Pak1 – Serine/threonine-protein kinase PAK 1 in Rattus norvegicus [P35465]

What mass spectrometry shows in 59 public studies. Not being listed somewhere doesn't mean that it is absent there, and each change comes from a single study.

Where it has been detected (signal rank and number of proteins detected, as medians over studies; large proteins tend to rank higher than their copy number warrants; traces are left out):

* visual cortex [no. 150 of 1900 (1 study)]
* cerebellum molecular layer [no. 260 of 5100 (1 study)]
* cerebellar white matter [no. 270 of 4900 (1 study)]
* neurointermediate lobe of pituitary [no. 420 of 7400 (2 studies, 330 to 510)]
* frontal cortex [no. 540 of 5800 (2 studies, 480 to 610)]
* medial prefrontal cortex [no. 560 of 4500 (1 study)]
* cerebral cortex [no. 660 of 3900 (1 study)]
* brain [no. 630 of 3200 (9 studies, middle half 420 to 790)]
* neocortex [no. 640 of 3300 (1 study)]
* trigeminal ganglion [no. 790 of 4800 (1 study)]
* medial amygdala [no. 800 of 4500 (1 study)]
* hippocampus [no. 770 of 4200 (10 studies, middle half 560 to 930)]
* spinal cord [no. 1000 of 6200 (3 studies, 140 to 1800)]
* lateral septum [no. 800 of 3800 (1 study)]
* nucleus accumbens [no. 1100 of 5900 (2 studies, 600 to 1600)]
* cortical neurons [no. 1000 of 4700 (1 study)]
* bone marrow mesenchymal stromal cells [no. 1400 of 7300 (1 study)]
* astrocytes [no. 1100 of 3700 (1 study)]
* spinal dorsal horn [no. 780 of 1700 (1 study)]
* heart primordium [no. 2200 of 7200 (1 study)]
* spleen [no. 1400 of 2600 (1 study)]
* INS-1E cells [no. 2700 of 10000 (1 study)]
* cardiomyocytes [no. 2000 of 5500 (1 study)]
* NR8383 cells [no. 2400 of 6000 (1 study)]
* Sertoli cells [no. 2100 of 4400 (1 study)]
* INS-1 832/13 cells [no. 1900 of 3200 (1 study)]
* prostate [no. 2100 of 3900 (1 study)]
* INS-1 cells [no. 2500 of 5000 (1 study)]
* PC12 cells [no. 2300 of 3600 (1 study)]
* kidney [no. 3600 of 7300 (3 studies, 1900 to 4000)]
* cultured neuronal cells [no. 3900 of 6300 (1 study)]

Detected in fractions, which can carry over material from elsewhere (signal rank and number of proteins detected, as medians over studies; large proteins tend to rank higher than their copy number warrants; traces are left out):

* prefrontal cortex, cytosol [no. 96 of 1200 (2 studies, 95 to 97)]
* frontal cortex, synaptosomes [no. 620 of 6700 (1 study)]
* hippocampus, synaptoneurosomes [no. 530 of 3800 (1 study)]
* prefrontal cortex, synaptosomes [no. 410 of 1800 (1 study)]
* L6 myoblasts, membranes [no. 800 of 6200 (1 study)]
* striatum, membranes [no. 690 of 2400 (1 study)]
* INS-1E cells, cytoplasm [no. 1300 of 6800 (1 study)]

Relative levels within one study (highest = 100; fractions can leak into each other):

* brain 100, spleen 7, kidney 4, liver 2
* fractions of INS-1E cells: cytoplasm 100, whole 30, nucleus 5, membranes 3

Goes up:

* Tbx18 transduction vs GFP transduction [neonatal rat ventricular myocytes in culture]: 3× (n=5)
* ATG5 knockout vs wild type [rat PC12 cells (total cell lysate)]: 4.1× (n=3)

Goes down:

* 7-day myotubes vs undifferentiated myoblasts [membrane-enriched fraction of rat L6 myoblast cell line differentiated into myotubes]: 1.4× (n=3)
* 3D spheroid culture vs 2D monolayer culture [primary cells from DMBA-induced mammary tumours of female Wistar rats, expanded in culture]: 2.4× (n=5)

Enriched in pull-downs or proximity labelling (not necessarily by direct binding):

* PAK1 immunoprecipitation vs control IgG immunoprecipitation [anti-PAK1 or control IgG immunoprecipitates from primary rat oligodendrocyte cultures]: quantified only in PAK1 IP (n=5)

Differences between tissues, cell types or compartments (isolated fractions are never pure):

* brain vs liver [Rattus norvegicus]: quantified only in brain (n=3)
* cytoplasm vs total lysate [Rattus norvegicus INS-1E cells]: 2.4× higher (n=3)
* membrane fraction vs total lysate [Rattus norvegicus INS-1E cells]: 11× lower (n=3)
* nucleus vs total lysate [Rattus norvegicus INS-1E cells]: 6.9× lower (n=3)
* liver vs brain [Rattus norvegicus]: 52× lower (n=8, technical repeats)

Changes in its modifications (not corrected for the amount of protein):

* S144 phosphorylation (P35465): hyperosmotic stress vs untreated [differentiated rat L6 myotubes]: 2.8× lower (n=3)
* S155 phosphorylation (P35465): aripiprazole vs untreated [differentiated rat L6 myotubes]: 2.6× higher (n=4)
* S203 phosphorylation (P35465): aripiprazole vs untreated [differentiated rat L6 myotubes]: 3× higher (n=4)
* S222 phosphorylation (P35465): hyperosmotic stress vs untreated [differentiated rat L6 myotubes]: 5.5× higher (n=3)
* T211 phosphorylation (P35465): hyperosmotic stress vs untreated [differentiated rat L6 myotubes]: 1.5× higher (n=3)